Proteins in the heart septum of male mtSHR control rats (Rattus norvegicus) [1-514 of 4634]

Heart septum was taken from adult male rats of the spontaneously hypertensive rat (SHR) strain carrying their own SHR mitochondrial genome. In the study this line is the reference for conplastic strains, which share the SHR nuclear genome but carry the mitochondrial DNA of another inbred strain, so that the effect of mitochondrial sequence variants can be isolated. The tissue was pulverised whole and solubilised in detergent before digestion.

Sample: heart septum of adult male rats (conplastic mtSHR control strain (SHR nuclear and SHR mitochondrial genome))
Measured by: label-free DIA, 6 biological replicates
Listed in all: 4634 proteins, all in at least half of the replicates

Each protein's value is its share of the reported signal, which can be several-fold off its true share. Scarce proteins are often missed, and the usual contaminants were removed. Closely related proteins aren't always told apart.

Rank	Symbol	Accession	Abundance (ppm)
1	Actc1	P68035	48000
2	Hbb	P02091	27000
3	Myh7	P02564	23000
4	Myh6	P02563	23000
5	Fabp3	P07483	19000
6	Atp5f1a	P15999	19000
7	Myl3	P16409	17000
8	Slc25a4	Q05962	14000
9	Slc25a5	Q09073	13000
10	Mdh2	P04636	13000
11	Myl2	P08733	13000
12	Hba1	P01946	12000
13	Mb	Q9QZ76	12000
14	Tpm2	P58775	12000
15	Alb	P02770	12000
16	Aco2	Q9ER34	10000
17	Atp5f1b	P10719	9800
18	Idh2	P56574	9600
19	Ckm	P00564	9200
20	Ckmt2	P09605	9100
21	Ldhb	P42123	8700
22	P11517	P11517	8100
23	Des	P48675	8000
24	Tpm1	P04692	7900
25	Gapdh	P04797	7800
26	Got2	P00507	7600
27	Myl10	D3ZCI9	7100
28	H4c2	P62804	7000
29	Ndufa4	A6IDY9	6500
30	Mdh1	O88989	6300
31	Mybpc3	P56741	6200
32	Actn2	A0A8I5ZN92	6100
33	Atp2a2	P11507	5300
34	Acadl	P15650	5200
35	Atp5pb	P19511	5100
36	Ldha	P04642	5000
37	Uqcrc2	P32551	5000
38	Hadhb	Q60587	4900
39	Mt-co2	P00406	4800
40	Tnnt2	P50753	4700
41	Cryab	P23928	4700
42	Cs	Q8VHF5	4600
43	Actn1	Q9Z1P2	4600
44	Acaa2	P13437	4600
45	Uqcrfs1	P20788	4500
46	Tnni3	P23693	4400
47	Atp5f1c	P35435	4300
48	Q00728	Q00728	4300
49	Vdac1	Q9Z2L0	4200
50	Uqcrc1	Q68FY0	4100
51	Ogdh	Q5XI78	3800
52	LOC100362738	M0RD14	3800
53	Vim	P31000	3700
54	Sdha	Q920L2	3700
55	Cox4i1	P10888	3600
56	Eef1a1	P62630	3600
57	Dlat	P08461	3500
58	Myoz2	A0A0G2KAQ5	3500
59	Vdac2	P81155	3400
60	Cox6c2	P11951	3400
61	Etfb	Q68FU3	3400
62	Ndufs1	Q66HF1	3300
63	Hadh	Q9WVK7	3200
64	Aldh6a1	Q02253	3200
65	Cox7a2	P35171	3200
66	Pgam2	P16290	3100
67	Acat1	P17764	3100
68	Nnt	Q5BJZ3	3100
69	Atp5mf	D3ZAF6	3100
70	Got1	P13221	2900
71	Slc25a3	P16036	2900
72	Dlst	Q01205	2900
73	Atp5po	Q06647	2900
74	Pdha1l1	D4A5G8	2700
75	Ldb3	A0A096MJ01	2700
76	Casq2	P51868	2700
77	Pmpcb	Q03346	2700
78	Pygb	P53534	2600
79	Ndufv1	Q5XIH3	2600
80	Slc25a11	P97700	2600
81	P56571	P56571	2500
82	Hspd1	P63039	2500
83	Atp5me	P29419	2500
84	Aldoa	P05065	2400
85	Ttn	A0A8I5ZUN3	2400
86	Acadm	P08503	2400
87	Sod1	P07632	2400
88	Sucla2	F1LM47	2400
89	Etfa	P13803	2400
90	Uqcr10	B2RYX1	2400
91	ENSRNOG00000066901	A0A8I6A2W1	2400
92	Acot2	O55171	2300
93	Hspa8	P63018	2300
94	Fhl2	O35115	2300
95	Ndufb11	D4A7L4	2300
96	Hadha	Q64428	2200
97	Fabp4	P70623	2200
98	Hspb6	P97541	2200
99	Atp5pd	P31399	2100
100	Tpi1	P48500	2100
101	AC095947.1	A0A8I6A3Z7	2100
102	Pdhb	P49432	2000
103	Fh	P14408	2000
104	Tufm	P85834	1900
105	AABR07021573.2	A0A8I5Y704	1900
106	Ak1	P39069	1900
107	Nme2	P19804	1900
108	Dld	Q6P6R2	1900
109	Ndufa10	Q561S0	1900
110	Aldh2	P11884	1800
111	Acsl1	P18163	1800
112	Idh3a	Q99NA5	1800
113	Suclg1	P13086	1700
114	Acadvl	P45953	1700
115	Sdhb	P21913	1700
116	Pgk1	P16617	1700
117	Ndufb5	D4A565	1700
118	Myom2	G3V7K1	1700
119	Atp5f1d	P35434	1700
120	Pygm	P09812	1600
121	Prdx6	O35244	1600
122	AABR07060872.1	F1LTN6	1600
123	Etfdh	Q6UPE1	1600
124	Ndufs3	D3ZG43	1600
125	Pgam1	P25113	1600
126	Ndufs2	Q641Y2	1500
127	Anxa5	P14668	1500
128	Actn4	Q9QXQ0	1500
129	Hsp90ab1	P34058	1500
130	Slc25a20	P97521	1500
131	Akr1b1	P07943	1500
132	Tubb4b	Q6P9T8	1500
133	Eno1	P04764	1500
134	Myom1	A0A8I6GBP8	1400
135	Cyc1	D3ZFQ8	1400
136	Actbl2	D3ZRN3	1400
137	Prdx2	P35704	1400
138	Serpina1	P17475	1400
139	Ndufa9	Q5BK63	1400
140	Pkm	P11980	1400
141	Nipsnap2	Q5RK08	1400
142	Ndufs7	F7ELE5	1400
143	Tf	P12346	1400
144	Hpx	P20059	1300
145	Ca2	P27139	1300
146	Atp5f1e	P29418	1300
147	Prdx5	Q9R063	1300
148	Gpx1	P04041	1300
149	Actb/Actg1	P60711	1300
150	Ndufc2	A6I691	1300
151	Cox5b	P12075	1300
152	Pebp1	P31044	1300
153	Chchd3	D3ZUX5	1300
154	Ndufb10	D4A0T0	1300
155	Uqcrb	B2RYS2	1300
156	Tnnc1	A0A8J8XJV6	1200
157	Igg-2a	P20760	1200
158	Ndufa13-ps1	F1LZC5	1200
159	Cpt1b	Q63704	1200
160	Ywhag	P61983	1200
161	Cycs	P62898	1200
162	Sod2	P07895	1200
163	Ywhae	P62260	1200
164	Ndufa8	A0A0G2JVL6	1200
165	Ndufa2	A0A8I5ZKJ3	1200
166	Mpc2	P38718	1200
167	Decr1	Q64591	1200
168	Pdlim5	Q62920	1200
169	Col1a2	P02466	1100
170	Acot13	D3ZA93	1100
171	Park7	O88767	1100
172	Cpt2	P18886	1100
173	Phb2	Q5XIH7	1100
174	Ivd	P12007	1100
175	Eci1	P23965	1100
176	Hspa9	P48721	1100
177	Tuba4a	Q5XIF6	1100
178	Abcb6	O70595	1100
179	Ndufv2	P19234	1100
180	Eef1a2	P62632	1100
181	Phb1	P67779	1100
182	Col6a1	D3ZUL3	1100
183	Col6a3	A0A8I6AHL9	1100
184	Rps27a	P62982	1100
185	Atp5pf	P21571	1100
186	Immt	Q3KR86	1000
187	Ca1	B0BNN3	1000
188	Hspe1	P26772	990
189	Ndufs8	A0A8I6AL00	980
190	P01836	P01836	970
191	Slc25a13	F1LZW6	960
192	Ndufa12	F1LXA0	950
193	Csrp3	P50463	950
194	Col6a2	F1LNH3	940
195	Prdx3	Q9Z0V6	940
196	Coq9	Q68FT1	930
197	Ndrg2	Q8VBU2	920
198	Ndufa5	Q63362	910
199	Cisd1	B0K020	910
200	Ppia	P10111	910
201	Acsf2	Q499N5	900
202	Ndufs4	Q5XIF3	900
203	Apoa1	P04639	900
204	Atp5mk	Q9JJW3	900
205	Atp1a2	P06686	880
206	Hspb1	P42930	870
207	Tuba1a	P68370	860
208	Echs1	P14604	850
209	Mtch2	A0A8I6AK45	850
210	Suclg2	A0A8I6AIH6	840
211	Ckb	P07335	840
212	Ndufb4	A0A8I5ZPY8	830
213	LOC100361008	A0A8I6A0L0	830
214	Prdx1	Q63716	830
215	Ahnak	A0A0G2JUA5	830
216	Mt-nd5	P11661	830
217	Apoo	M0R7V3	810
218	Cox7c	P80432	810
219	Plin4	M0R7S5	790
220	Anxa6	P48037	780
221	Vcl	P85972	770
222	Blvrb	A0A8I6AHQ8	770
223	Idh3g	P41565	770
224	Cavin1	P85125	770
225	Oxct1	B2GV06	760
226	Eef2	P05197	750
227	Hsdl2	Q4V8F9	750
228	Hsd17b10	O70351	750
229	Atp1a1	P06685	750
230	Ech1	Q62651	740
231	Pgm1	P38652	740
232	Gstm2	P08010	740
233	Ndufs6	M0RAX2	730
234	Uqcrq	Q7TQ16	730
235	Ahsg	P24090	720
236	Eno3	P15429	700
237	Trim72	A0JPQ4	700
238	Pcca	P14882	680
239	Micos13	M0R719	680
240	Acads	P15651	670
241	Hspg2	A0A8I6ASH2	670
242	A1i3	P14046	670
243	Ndufa11	Q80W89	660
244	Ndufb6	D3ZZ21	660
245	Nebl	D4A164	650
246	Ctsd	P24268	650
247	Ndufb1	P0DN35	640
248	Acss1	D3ZZN3	620
249	Pdhx	A0A0G2JZH8	620
250	Bdh1	P29147	620
251	Crat	Q704S8	610
252	Gpi	Q6P6V0	590
253	Hp	P06866	590
254	Flnc	D3ZHA0	590
255	Slc25a12	F1LX07	570
256	Lmna	P48679	560
257	Hspa5	P06761	560
258	C3	P01026	560
259	A1m	Q63041	560
260	Idh3B	Q68FX0	560
261	Ywhah	P68511	550
262	Ndufa3-ps3	M0RB63	550
263	Ndufb3	A0A8I5Y9A4	550
264	Lama2	A0A0G2JWX2	540
265	Vdac3	Q9R1Z0	540
266	Dhrs4	Q8VID1	540
267	Maoa	P21396	540
268	Pln	P61016	530
269	Smyd1	A0A8I6AKQ9	530
270	Cox7a2l	A0A8I6AAY1	530
271	Glud1	P10860	520
272	Bsg	P26453	520
273	Samm50	Q6AXV4	510
274	Aifm1	Q9JM53	500
275	Lgals1	P11762	500
276	Macrod1	Q8K4G6	500
277	Dsp	F1LMV6	490
278	Eci2	Q5XIC0	490
279	Fkbp1a	Q62658	490
280	Srl	A0A8I6A0R8	480
281	Cat	P04762	480
282	Selenbp1	Q8VIF7	480
283	Ndufb8	F7F9K9	460
284	Ehd2	Q4V8H8	460
285	Coq8a	Q5BJQ0	450
286	Lrpprc	Q5SGE0	450
287	H1f2	A0A0G2K654	450
288	Akr1c15	D3ZF77	450
289	Atp1b1	P07340	450
290	Vcp	P46462	450
291	Grpel1	P97576	440
292	Pfkm	P47858	440
293	Fgb	P14480	440
294	Atp5mg	Q6PDU7	430
295	Fam162a	Q4QQV3	430
296	Sptan1	P16086	430
297	Crip2	P36201	430
298	Lamc1	F1MAA7	420
299	Hspa2	P14659	420
300	Ube2n	Q9EQX9	420
301	Bcat2	O35854	420
302	Rdx	Q5PQK5	420
303	Pfn1	P62963	410
304	Ndufs5	B5DEL8	410
305	Rab11b	O35509	410
306	Mt-nd1	P03889	400
307	Gdi2	P50399	400
308	Ndufa6	D4A3V2	400
309	Hhatl	D4A9P9	400
310	Pdk2	Q64536	400
311	Myl6	Q64119	400
312	Mpc1	P63031	390
313	Tgm2	Q9WVJ6	390
314	Ppp2r1a	Q5XI34	390
315	Rig1	D4ADT5	380
316	Prkag1	P80385	380
317	Pfkl	P30835	380
318	Lum	P51886	370
319	Hk1	P05708	370
320	Aldh9a1	Q9JLJ3	370
321	Wdr1	Q5RKI0	370
322	Bckdha	P11960	370
323	Bckdhb	P35738	370
324	Ndufv3	Q6PCU8	360
325	Glo1	Q6P7Q4	360
326	Dbt	B2GV15	360
327	Aqp1	P29975	360
328	Hprt1	P27605	360
329	Anxa11	F7FLB7	360
330	Mccc1	Q5I0C3	360
331	Gpd1	O35077	350
332	Sptbn1	G3V6S0	350
333	Ttr	P02767	350
334	Ak2	P29410	350
335	Agl	D4AEH9	350
336	Anxa2	Q07936	350
337	Hspb2	O35878	340
338	Ak3	P29411	340
339	Rps18	P62271	340
340	Adprhl1	Q5XIB3	340
341	Lamb1	D3ZQN7	330
342	Mrps36	A0A8I5ZV77	330
343	Eif4a1	Q6P3V8	330
344	Mpst	P97532	320
345	Obscn	A0A0G2JUP3	320
346	Col4a1	F1MA59	320
347	Map1s	P0C5W1	320
348	Rasl2-9	Q8K586	320
349	Rap1a	P62836	320
350	Pdk1	Q63065	320
351	Pgk2	Q5XIV1	310
352	Pkp2	F1M7L9	310
353	Ola1	A0JPJ7	310
354	Fahd2a	B2RYW9	310
355	Apoe	P02650	310
356	Tcap	A0A8I6ANG8	310
357	Pdia3	P11598	310
358	Hnrnpa2b1	A7VJC2	310
359	Cltc	P11442	310
360	Fkbp3	G3V6L9	300
361	Reep5	B2RZ37	300
362	Me3	A0A8I6AK15	300
363	Rac1	Q6RUV5	300
364	Tmem126a	Q5HZA9	300
365	Lamb2	P15800	300
366	Atp5mpl	D3Z9R8	300
367	Fam210a	Q5XIJ4	300
368	Ablim1	A0A8I5Y6A1	300
369	Fth1-ps5	A0A8I5ZU81	290
370	Psme1	Q63797	290
371	Ndufb7	D3ZLT1	290
372	Aldh4a1	P0C2X9	290
373	Mt-cyb	P00159	280
374	Mccc2	Q5XIT9	280
375	Idh1	P41562	280
376	Atp2c1	Q64566	280
377	Acyp2	P35745	280
378	Krt8	Q10758	270
379	Rps9	P29314	270
380	Pccb	P07633	270
381	Dguok	D3ZDE4	270
382	Cavin2	Q66H98	270
383	Timm10	P62074	270
384	Ptgr2	Q5BK81	270
385	Cd59	P27274	270
386	Ehd1	Q641Z6	270
387	Capza2	Q3T1K5	270
388	Ilk	Q99J82	260
389	Cp	P13635	260
390	Fga	P06399	260
391	Mt-nd4	P05508	260
392	Ppp2ca	P63331	260
393	Plec	P30427	260
394	Gnb1	P54311	260
395	Prkaca	P27791	260
396	Col1a1	P02454	260
397	Ywhaz	P63102	260
398	Fetub	Q9QX79	260
399	Eif5a	Q3T1J1	260
400	Rps4y2	D3ZX01	260
401	Hspb8	Q9EPX0	260
402	Cd36	Q07969	260
403	Prkar1a	P09456	250
404	Hint1	P62959	250
405	Ckmt1	P25809	250
406	Ugp2	A0A0G2K542	250
407	Acad9	B1WC61	250
408	Hibch	Q5XIE6	250
409	Auh	F1LU71	250
410	Dpysl2	P47942	250
411	Ddt	P80254	240
412	Fbn1	G3V9M6	240
413	Hrc	G3V8S6	240
414	Afg3l2	F1LN92	240
415	Dcn	Q01129	240
416	Serpinc1	Q5M7T5	240
417	ENSRNOG00000062762	A0A8I6AEB7	240
418	Atic	O35567	240
419	Rpsa	P38983	240
420	Serpina3c	A0A0G2JSK1	240
421	Ryr2	B0LPN4	240
422	Dmd	P11530	240
423	Mtfp1	A6IKE5	230
424	Sgca	D3ZDQ9	230
425	P4hb	P04785	230
426	Slc4a1	P23562	230
427	Ppa2	D4A830	230
428	Tln1	G3V852	230
429	Sec24b	D3ZW15	230
430	Echdc2	D3ZIL6	230
431	Eef1d	Q68FR9	230
432	Rps3a	P49242	220
433	Sdhd	Q6PCT8	220
434	Hsd17b4	P97852	220
435	Canx	P35565	220
436	Msn	O35763	220
437	Cmbl	Q7TP52	220
438	Rps16	P62250	220
439	Tst	P24329	220
440	Rpl10	Q6PDV7	220
441	Ptgr1	P97584	220
442	Serpina3n	P09006	210
443	Rps25	P62853	210
444	H1-0	P43278	210
445	Acsl6	P33124	210
446	Ehd3	Q8R491	210
447	Art3	A0A8I6A9H4	210
448	Arpc4	A6IBR0	210
449	Cltb	P08082	210
450	Crp	P48199	210
451	Ctnna1	Q5U302	210
452	Ghitm	Q5XIA8	210
453	Acta1	P68136	210
454	Col15a1	A0A0G2JV12	210
455	Timm21	Q5U2X7	210
456	Hint2	D4AB01	200
457	P08932	P08932	200
458	Tpm4	P09495	200
459	Col4a2	F1M6Q3	200
460	Hnrnpu	Q6IMY8	200
461	Rps13	P62278	200
462	Gsta3	P04904	200
463	Pcbp2	Q6AYU2	200
464	Capzb	Q5XI32	200
465	Jup	Q6P0K8	200
466	Slmap	P0C219	200
467	Vwa8	A0A0G2K3W1	200
468	Cfl2	M0RC65	200
469	Rmdn1	Q4G069	200
470	Ak4	Q9WUS0	200
471	Ppa1	F7EPH4	200
472	Slc16a1	P53987	200
473	Ppif	P29117	200
474	Gsn	Q68FP1	190
475	Hspa4	O88600	190
476	H3-3b	P84245	190
477	Hibadh	P29266	190
478	Psmb2	P40307	190
479	Gsto1	Q9Z339	190
480	Mlycd	Q920F5	190
481	Fgg	P02680	190
482	Map1	P01048	190
483	Lypla1	P70470	190
484	Ptges2	D4AE56	190
485	Apool	A0A8J8YNE4	190
486	Hnrnpk	P61980	190
487	Calr	P18418	190
488	Clybl	Q5I0K3	190
489	Rps19	P17074	190
490	Plg	Q01177	190
491	Opa1	Q2TA68	190
492	Letm1	Q5XIN6	190
493	Elob	P62870	190
494	Psma7	P48004	180
495	Ctnnb1	Q9WU82	180
496	Clic4	Q9Z0W7	180
497	Rpl14	Q63507	180
498	Asap2	A0A8I5ZRL8	180
499	Rpl10a	P62907	180
500	Myo1c	Q63355	180
501	Hmgcl	P97519	180
502	Nexn	Q9Z2J4	180
503	Apobec2	A6JIE5	180
504	Psmb6	P28073	180
505	Trap1	Q5XHZ0	180
506	Flna	A0A8I5ZV49	180
507	Ppp1cc	P63088	180
508	Itgb1	P49134	180
509	Pmm2	F7F1X7	180
510	Rpl6	P21533	170
511	Aldh1a1	P51647	170
512	Lonp1	Q924S5	170
513	Rps3	P62909	170
514	Mt-co1	P05503	170

Sarcomeric proteins such as cardiac actin, the cardiac myosin heavy and light chains, troponins and myosin-binding protein C sit near the top, alongside heart fatty acid-binding protein, myoglobin and many mitochondrial enzymes of the citric acid cycle, fatty acid oxidation and oxidative phosphorylation, as expected for an oxidative muscle. Haemoglobin chains and albumin rank high because the tissue holds blood.